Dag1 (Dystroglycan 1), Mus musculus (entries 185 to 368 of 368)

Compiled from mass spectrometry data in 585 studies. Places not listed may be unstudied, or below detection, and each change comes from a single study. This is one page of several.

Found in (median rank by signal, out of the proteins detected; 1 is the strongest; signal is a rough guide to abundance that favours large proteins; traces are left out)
* NCU10K cells — rank 2400 of 3600 (1 study)
* spermatogonia — rank 3100 of 5900 (2 studies, 2300 to 4000)
* embryonic cerebral cortex — rank 3200 of 6200 (2 studies, 2700 to 3700)
* Paneth cells — rank 2800 of 4600 (1 study)
* microglia — rank 3700 of 8000 (2 studies, 3500 to 3900)
* Paneth cells (Mus musculus with Salmonella enterica) — rank 2800 of 4600 (1 study)
* gastruloids — rank 3200 of 5500 (1 study)
* AML12 cells — rank 2700 of 4100 (3 studies, 2500 to 3800)
* embryo — rank 3300 of 5700 (1 study)
* CGR8 cells — rank 3500 of 6000 (1 study)
* posterior presomitic mesoderm — rank 3900 of 7400 (1 study)
* small intestine epithelium — rank 3200 of 4900 (1 study)
* Ba/F3 cells — rank 3300 of 5300 (2 studies, 3200 to 3400)
* pluripotent stem cells — rank 3900 of 7000 (1 study)
* somites — rank 4000 of 7500 (1 study)
* cultured microglia — rank 4000 of 7000 (1 study)
* immortalized bone marrow-derived macrophages — rank 3400 of 4900 (1 study)
* forearm bone — rank 3900 of 6400 (1 study)
* anterior presomitic mesoderm — rank 4300 of 7500 (1 study)
* intestinal epithelial cells — rank 4300 of 7300 (1 study)
* spermatocytes — rank 4600 of 7000 (1 study)
* B cells — rank 4800 of 7500 (1 study)
* blood progenitor cells — rank 5200 of 8300 (1 study)

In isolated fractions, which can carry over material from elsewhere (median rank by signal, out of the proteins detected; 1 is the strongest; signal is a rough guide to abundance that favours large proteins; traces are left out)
* prostate organoids, culture medium — rank 16 of 310 (1 study)
* pancreatic cancer cells, cell surface — rank 29 of 590 (1 study)
* embryonic stem cells, cell surface — rank 56 of 1000 (1 study)
* B16-F1R2 cells, extracellular vesicles — rank 71 of 1500 (1 study)
* keratinocytes, culture medium — rank 35 of 330 (1 study)
* 8661 pancreatic cancer cells, culture medium — rank 100 of 2600 (1 study)
* B16-F1 cells, extracellular vesicles — rank 81 of 1500 (1 study)
* pancreatic cancer cells, culture medium — rank 140 of 2800 (1 study)
* embryonic fibroblasts, culture medium — rank 140 of 2300 (2 studies, 100 to 170)
* MC38 cells, culture medium — rank 120 of 1800 (1 study)
* 9091 pancreatic cancer cells, culture medium — rank 160 of 2700 (1 study)
* cancer-associated fibroblasts, culture medium — rank 180 of 3400 (1 study)
* reprogrammed hepatocytes, culture medium — rank 130 of 1700 (1 study)
* M1 myeloid leukemia cells, cell surface — rank 96 of 800 (1 study)
* lung, nuclear extract — rank 300 of 7400 (1 study)
* astrocytes, culture medium — rank 220 of 3400 (1 study)
* B16-F10 cells, extracellular vesicles — rank 160 of 1400 (2 studies, 82 to 230)
* C2C12 myotubes, culture medium — rank 160 of 1200 (1 study)
* Renca cells, extracellular vesicles — rank 150 of 840 (1 study)
* E0771 LM2 cells, plasma membrane — rank 310 of 3300 (1 study)
* primary neurons, culture medium — rank 120 of 450 (2 studies, 120 to 130)
* fibroblasts, culture medium — rank 250 of 1900 (2 studies, 130 to 380)
* lung, insoluble fraction — rank 260 of 2000 (1 study)
* brain endothelial cells, culture medium — rank 280 of 2000 (1 study)
* kidney, nuclear extract — rank 540 of 7200 (1 study)
* heart, membranes — rank 460 of 4900 (1 study)
* Melan-a cells, culture medium — rank 200 of 850 (1 study)
* Tm1 cells, culture medium — rank 210 of 940 (1 study)
* dermal fibroblasts, culture medium — rank 230 of 1100 (2 studies, 83 to 380)
* sciatic nerve, myelin — rank 220 of 1000 (1 study)
* pancreatic cancer cell lines, culture medium — rank 180 of 650 (1 study)
* adipocytes, extracellular vesicles — rank 340 of 1800 (1 study)
* hippocampus, synaptosomes — rank 820 of 8100 (1 study)
* brain microvessels, microvascular fragments — rank 900 of 9100 (1 study)
* cortical cultures, culture medium — rank 490 of 2500 (1 study)
* skeletal muscle, soluble fraction — rank 550 of 3100 (1 study)
* gastrocnemius muscle, soluble fraction — rank 690 of 4300 (1 study)
* cerebral cortex, synaptosomes — rank 960 of 8100 (1 study)
* lung, soluble fraction — rank 480 of 1900 (1 study)
* lung, extracellular vesicles — rank 660 of 3600 (1 study)
* tail tendon, soluble fraction — rank 590 of 2600 (1 study)
* heart, mitochondria — rank 540 of 2000 (1 study)
* gonadal white adipocytes, culture medium — rank 1000 of 6900 (1 study)
* primary hepatocytes, culture medium — rank 750 of 2900 (1 study)
* T-cell blasts, exosomes — rank 790 of 3100 (1 study)
* cerebral cortex, cytosol — rank 1300 of 8200 (1 study)
* bone marrow neutrophils, neutrophil extracellular traps (Mus musculus with SFTS virus) — rank 990 of 4200 (1 study)
* brown adipocytes, mitochondria — rank 960 of 3200 (1 study)
* liver, nuclear extract — rank 1400 of 6500 (1 study)
* heart left ventricle, soluble fraction — rank 1100 of 3800 (1 study)
* hippocampus, cytosol — rank 1600 of 7800 (1 study)
* cerebral cortex, synaptoneurosomes — rank 1800 of 8600 (1 study)
* bone marrow, membranes — rank 2600 of 8900 (1 study)

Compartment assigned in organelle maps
* plasma membrane — cortical neurons, liver, E14TG2a cells

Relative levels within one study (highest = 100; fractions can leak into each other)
* podocytes 100, mesangial cells 29, glomerular endothelial cells 10
* lung 100
* heart 100, skeletal muscle 64, subcutaneous white adipose tissue 59, gonadal adipose tissue 55, down to bone marrow 9
* sciatic nerve 100, dorsal root ganglion 54, paw skin 10, dorsal spinal cord 7
* fractions of neural stem cells: nucleus 100, whole 67, cytosol 45
* cerebellum 100, tectum 90, striatum 70, septum 68, down to olfactory bulb 49
* fractions of 4T1 cells: motile vesicles 100, small extracellular vesicles 79, 2800 g pellet 64, blebbisomes 47, down to large extracellular vesicles 33

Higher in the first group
* low-quality vs standard-quality feeder layer, medium at 6 h [conditioned medium of lethally irradiated mouse 3T3-J2 fibroblast feeder cells]: 2.1× (n=3)
* low-quality vs standard-quality feeder layer, medium at 16 h [conditioned medium of lethally irradiated mouse 3T3-J2 fibroblast feeder cells]: 1.7× (n=3)
* trametinib plus nintedanib (3 days) vs untreated [secreted proteins in concentrated culture supernatant of mouse 9091 pancreatic cancer cells]: 1.8× (n=3)
* trametinib plus nintedanib (7 days) vs untreated [secreted proteins in concentrated culture supernatant of mouse 9091 pancreatic cancer cells]: 1.5× (n=3)
* blastocyst vs full-grown oocyte [blastocysts from C57BL/6J female x PWK/PhJ male mice, cultured in vitro from 8-cell embryos vs full-grown oocytes of C57BL/6J female mice]: 4.4× (n=2)
* Compound 27 Elovl1 inhibitor (5 days) vs vehicle [cytoplasmic fraction of bone marrow cells from INR leukemic mice co-cultured with bone marrow endothelial cells]: 1.5× (n=3)
* Zbed6 knockout vs wild type [C2C12 mouse myoblast cells]: 1.5×
* insulin (10 nM, 6 h) vs untreated [conditioned serum-free medium of differentiated C2C12 myotubes]: 1.6× (n=5)
* SGC-0946 vs DMSO [mouse CD8 T cells activated and expanded in culture for 8 days]: quantified only in SGC-0946 (n=4)
* A30P alpha-synuclein transgenic vs wild type, at 18 months of age [cerebrospinal fluid of mice]: 1.8× (n=6)
* 18 months vs 3 months of age, A30P transgenic [cerebrospinal fluid of mice]: 1.5× (n=6)
* CRM12 C. rodentium-attached cells (6 dpi) vs uninfected [EpCAM+ colonic epithelial cells sorted from distal colon of C57BL/6 mice]: 1.4× (n=3)
* lysolecithin lesion at 14 dpi vs no injection [corpus callosum of mice]: 1.6× (n=5)
* 2i + LIF medium vs serum + LIF medium [46C mouse embryonic stem cells]: 1.6× (n=2)
* 10 µM remdesivir vs infected DMSO control [mouse H2.35 liver epithelial cells]: 1.9× (n=3)
* Rbm20 P635L knock-in vs wild type [NP-40 soluble fraction of left ventricles of 14-17 week old mice]: 1.3× (n=6)
* high-fat diet-induced obesity vs chow-fed control [inguinal white adipose tissue of adult male C57BL/6J mice]: 2× (n=5)
* IL-4 vs untreated [cultured primary mouse mast cells]: 1.5× (n=4)
* IgE and IL-4 vs untreated [cultured primary mouse mast cells]: 1.7× (n=4)
* osmotic stress (sucrose 450 mosm/L, 24 h) vs control medium, both mock transfected [mouse embryonic fibroblast (MEF) cells]: 1.9× (n=5)
* osmotic stress (sucrose 450 mosm/L, 24 h) vs control medium, both Bpgm knockdown [mouse embryonic fibroblast (MEF) cells]: 1.7× (n=5)
* 8F mini-oocytes (day 21) vs in vivo fully grown oocytes [oocyte-like cells (mini-oocytes) induced in culture from mouse embryonic stem cells vs fully grown oocytes collected from ovaries of mice]: 5.3× (n=3)
* day 3 vs day 1 after plating, wild-type Erk1 [NIH3T3 mouse fibroblast stable clones expressing human Erk1]: 1.5× (n=3)
* day 3 vs day 1 after plating, Erk1 R84S [NIH3T3 mouse fibroblast stable clones expressing human Erk1]: 1.8× (n=3)
* postnatal day 15 vs day 10 [oocytes isolated from mouse ovaries]: 1.7× (n=6)
* ERK inhibitor (24 h) vs DMSO [primary myoblasts isolated from mouse gastrocnemius muscle and expanded in culture]: 2.5× (n=3)
* DMXAA (4 h) vs DMSO [serum-free conditioned medium of mouse RAW264.7 macrophage cells]: 1.8× (n=3)
* early pachytene vs zygotene spermatocytes [sorted male germ cells from mouse testis]: 2.2× (n=3)
* 4 weeks vs 1 week of age [spleen of C57BL/6J mice]: 2.2× (n=10)
* glutamatergic neuron-specific Fbxo7 knockout vs wild type [synaptic membrane fraction from striatum of mice]: 1.7× (n=3)
* female vs male, in aged mice [tear fluid of C57BL/6 mice]: 1.9× (n=9)
* NHWD870 (4 mg/kg, 3 weeks) vs untreated [testis of six-week-old male C57 mice]: 1.3× (n=3)
* proximal tubule megalin deletion vs Cre-negative control, before cardiac arrest and CPR [24 h urine collections from adult LRP2(fl/fl);apoE-Cre mice]: 8.1× (n=2)

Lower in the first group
* day 15 vs day 13 [amniotic fluid of mouse fetuses]: 1.5× (n=3)
* day 17 vs day 15 [amniotic fluid of mouse fetuses]: 1.9× (n=3)
* day 17 vs day 11 [amniotic fluid of mouse fetuses]: 3.1× (n=3)
* high-fat diet vs normal chow diet [aorta arch of adult male Ldlr-/- mice]: 1.6× (n=5)
* angiotensin II infusion vs saline [aorta segments of adult male Ldlr-/- mice]: 2.6× (n=48)
* rapamycin vs no rapamycin, both with anti-IgM + anti-CD40 + IL-4 [primary B cells from mouse lymph nodes, activated in culture]: 6.5× (n=3)
* LPS and IL-4 (24 h) vs naive [CD19+ B cells sorted from lymph nodes of adult C57BL/6 mice]: quantified only in naive (n=3)
* anti-CD40 (40 h) vs naive [B cells purified from lymph nodes of adult C57BL/6 mice]: 7.4× (n=3)
* anti-CD40 + IL-4 (40 h) vs naive [B cells purified from lymph nodes of adult C57BL/6 mice]: 3× (n=3)
* anti-IgM + anti-CD40 + IL-4 (40 h) vs naive [B cells purified from lymph nodes of adult C57BL/6 mice]: 1.9× (n=3)
* C. rodentium-attached vs non-attached cells, wild-type infection at 6 dpi [EpCAM+ colonic epithelial cells sorted from distal colon of C57BL/6 mice]: 1.3× (n=3)
* day 3 vs day 0 of reprogramming, wild-type [mouse embryonic fibroblasts and early iPSC colonies during reprogramming with Yamanaka factors]: 2× (n=3)
* day 3 vs day 0 of reprogramming, CYLD-deficient [mouse embryonic fibroblasts and early iPSC colonies during reprogramming with Yamanaka factors]: 3.5× (n=3)
* epiblast-like cells (48 h differentiation) vs naive embryonic stem cells, both wild type [epiblast-like cells differentiated for 48 h from mouse J1 embryonic stem cells vs naive mouse J1 embryonic stem cells cultured in 2i/LIF]: 2× (n=3)
* 8 weeks high-fat diet vs 8 weeks regular chow [epididymal visceral white adipose tissue of mice]: 3.1× (n=5)
* 4 weeks high-fat diet then 4 weeks chow vs 8 weeks regular chow [epididymal visceral white adipose tissue of mice]: 6.4× (n=5)
* 48 h vs 0 h [mouse embryonic stem cell-derived gastruloids]: 1.6× (n=3)
* 72 h vs 0 h [mouse embryonic stem cell-derived gastruloids]: 1.9× (n=3)
* 96 h vs 0 h [mouse embryonic stem cell-derived gastruloids]: 1.9× (n=3)
* 120 h vs 0 h [mouse embryonic stem cell-derived gastruloids]: 1.5× (n=3)
* medium from Atg7 knockout adipocytes vs medium from wild type adipocytes, both on high-fat diet [medium conditioned for 24 h by gonadal white adipose tissue adipocytes from high-fat-diet-fed mice]: 3.4× (n=4)
* Sindbis-eGFP vector (72 h) vs PBS injection [organotypic hippocampal slice cultures from C57BL/6 mouse pups]: 3× (n=6)
* LPS (24 h) vs untreated, in wild type cells [immortalized adult-derived mouse microglial (IMG) cells]: 2.2× (n=3)
* LPS (24 h) vs untreated, in Kdm5b knockout cells [immortalized adult-derived mouse microglial (IMG) cells]: 2.3× (n=3)
* differentiated enterocyte-like state (Wnt inhibition with IWP-2) vs crypt-like state (Wnt stimulation with CHIR99021) [mini-gut organoids grown from mouse Lgr5+ intestinal stem cells in Matrigel]: 1.9× (n=3)
* differentiated (Wnt inhibition, IWP-2) vs crypt-like (Wnt stimulation, CHIR99021) [mini-gut organoids grown in Matrigel from mouse Lgr5+ intestinal stem cells]: 2× (n=3)
* DEN-induced tumor vs saline-treated liver [mitochondria isolated from liver of adult C3H/HeJ mice]: 3.1× (n=8)
* DEN-induced tumor vs nontumor tissue of DEN-treated mice [mitochondria isolated from liver of adult C3H/HeJ mice]: 2.3× (n=9)
* bleomycin (21 days) vs PBS, in wild type [lung of adult C57BL/6J mice]: 1.3× (n=3)
* Neisseria OMVs (50 µg/mL, 24 h) vs PBS [mouse macrophages in culture]: 3.4× (n=3)
* CpG vs mock [MutuDC dendritic cell line from mouse]: quantified only in mock (n=3)
* cycloheximide vs control [mouse NIH/3T3 fibroblasts]: quantified only in Control (n=4)
* doxycycline-induced ERG expression vs untreated [secreted proteins in conditioned medium of mouse prostate organoids carrying a doxycycline-inducible ERG vector]: 1.7× (n=4)
* LPS vs untreated, in ROSA control knockout cells [RAW264.7-Dox-Cas9 mouse macrophage cells with Cas9 induced by doxycycline]: 1.7× (n=3)
* early diplotene vs late pachytene spermatocytes [sorted male germ cells from mouse testis]: 2× (n=3)

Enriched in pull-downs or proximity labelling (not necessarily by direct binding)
* astrocyte TurboID pull-down vs tdTomato control pull-down, both PBS-injected [streptavidin pull-downs of biotinylated proteins from cortex of adult mice with astrocyte-specific AAV expression]: 8.4× (n=3)
* astrocyte TurboID pull-down vs tdTomato control pull-down, both LPS-injected [streptavidin pull-downs of biotinylated proteins from cortex of adult mice with astrocyte-specific AAV expression]: 16× (n=3)
* astrocyte TurboID endfoot pull-down vs tdTomato control pull-down, both PBS-injected [streptavidin pull-downs of biotinylated proteins from isolated cortical blood vessels of adult mice with astrocyte-specific AAV expression]: quantified only in TurboID PBS (n=3)
* astrocyte TurboID endfoot pull-down vs tdTomato control pull-down, both LPS-injected [streptavidin pull-downs of biotinylated proteins from isolated cortical blood vessels of adult mice with astrocyte-specific AAV expression]: quantified only in TurboID LPS (n=3)
* NRXN1 BioID pull-down vs luciferase BioID control [BioID streptavidin pull-downs from cultured mouse cortical neurons]: 2× (n=3)
* anti-IgLON5 antibody-induced IgLON5 cluster proximity labeling vs control IgG labeling [primary hippocampal neurons from wild-type neonatal mice cultured to DIV12, biotinylated by antibody-guided proximity labeling]: 10× (n=4)
* PROX1 pull-down vs IgG control [chromatin immunoprecipitates from formaldehyde-crosslinked liver of C57BL/6N mice]: quantified only in PROX1 (n=4)
* neurofascin-155-TurboID proximity labelling vs no-TurboID control [streptavidin pull-downs from sternocleidomastoid muscle of biotin-injected mice]: quantified only in Nfasc-TurboID (n=2)

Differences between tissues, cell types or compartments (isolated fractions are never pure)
* MoVes vs large EVs [extracellular vesicles from mouse 4T1 breast cancer cells]: 2.7× higher (n=3)
* brain capillary fraction vs whole brain lysate [Mus musculus]: 2.6× higher (n=4)
* isolated brain endothelial cells vs full brain tissue [Mus musculus]: 2.6× higher (n=4)
* cerebellum vs frontal cortex [Mus musculus]: 1.6× higher (n=8)
* dorsal spinal cord vs dorsal root ganglia [Mus musculus]: 7.1× lower (n=6)
* kidney vs liver, ZT4 [Mus musculus nuclear extract]: 3.2× higher (n=3)
* kidney vs liver, ZT7 [Mus musculus nuclear extract]: 2.1× higher (n=3)
* liver vs brain [Mus musculus]: 1.5× lower (n=2)
* lung vs liver, ZT7 [Mus musculus nuclear extract]: 4.8× higher (n=3)
* lung vs liver, ZT10 [Mus musculus nuclear extract]: 4.3× higher (n=3)
* mesangial cells vs endothelial cells [Mus musculus]: 2.9× higher (n=5)
* nucleus vs cytosol [mouse neural stem cells]: 2.1× higher (n=4)
* podocytes vs endothelial cells [Mus musculus]: 9.3× higher (n=5)
* TIS vs parental cell lysate [Mus musculus T-cell blasts]: 21× higher (n=3)
* exosomes vs parental cell lysate [Mus musculus T-cell blasts]: 33× higher (n=3)
* TIS vs parental cell lysate [Mus musculus T-cell blasts]: 17× higher (n=3)
* exosomes vs parental cell lysate [Mus musculus T-cell blasts]: 6.1× higher (n=3)

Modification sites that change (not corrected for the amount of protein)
* S727 O-GalNAc glycosylation (Q62165): Galnt3 knockout vs wild type [submandibular gland of six-month-old male mice]: 54× higher (n=2)
* S886 phosphorylation (Q62165): etoposide (0.5 µM, 4 h) vs untreated [mouse embryonic stem cells grown in SILAC medium]: 1.5× lower (n=2)
* T732 O-GalNAc glycosylation (Q62165): Galnt3 knockout vs wild type [submandibular gland of six-month-old female mice]: 2.1× lower (n=2)
* T732 O-GalNAc glycosylation (Q62165): Galnt3 knockout vs wild type [submandibular gland of six-month-old male mice]: 1.8× lower (n=2)
* T788 phosphorylation (Q62165): pilocarpine-induced status epilepticus vs mock treatment, both 4 h after, diazepam given to both [hippocampus of adult male C57BL/6N mice]: 1.7× lower (n=4)
* T788 phosphorylation (Q62165): day 3 vs day 1 after plating, Erk1 R84H [mouse NIH3T3 cell clones stably expressing human Erk1]: 2.4× lower (n=3)
* T788 phosphorylation (Q62165): BVD-523 vs no inhibitor, Erk1 R84S, day 3 [mouse NIH3T3 cell clones stably expressing human Erk1]: 4.7× lower (n=3)